**Danio rerio opa1 – Dynamin-like GTPase OPA1, mitochondrial [Q5U3A7]**

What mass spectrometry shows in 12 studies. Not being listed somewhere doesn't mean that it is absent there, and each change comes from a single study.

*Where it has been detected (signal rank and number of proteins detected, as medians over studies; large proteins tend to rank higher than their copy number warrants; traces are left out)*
- brain [no. 47 of 800 (1 study)]
- retina [no. 130 of 1300 (1 study)]
- ventricle [no. 330 of 5000 (1 study)]
- sperm [no. 320 of 4700 (1 study)]
- atrium [no. 420 of 5300 (1 study)]
- eye [no. 880 of 2700 (1 study)]
- larva [no. 1400 of 6000 (1 study)]
- larval trunk [no. 1400 of 5700 (1 study)]
- embryo [no. 1600 of 5700 (2 studies, 770 to 2500)]
- liver [no. 1600 of 5200 (1 study)]
- PAC2 cells [no. 2200 of 6400 (1 study)]

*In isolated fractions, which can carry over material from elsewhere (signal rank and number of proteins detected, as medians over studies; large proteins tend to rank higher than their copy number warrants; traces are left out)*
- retina photoreceptors, outer segments [no. 120 of 1000 (1 study)]
- skeletal muscle, mitochondria [no. 130 of 1100 (1 study)]